**Salmo salar RL36, 60S ribosomal protein L36 [B5X5S9]**

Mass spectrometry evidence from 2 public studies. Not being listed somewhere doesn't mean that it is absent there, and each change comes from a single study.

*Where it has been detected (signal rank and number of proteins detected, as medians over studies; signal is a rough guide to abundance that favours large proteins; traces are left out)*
- pituitary gland | rank 150 of 9400 (1 study)
- telencephalon | rank 600 of 9700 (1 study)
- skin mucus | rank 300 of 860 (1 study)
- optic tectum | rank 1500 of 9400 (1 study)
- cerebellum | rank 1900 of 9300 (1 study)
- medulla oblongata | rank 3700 of 9100 (1 study)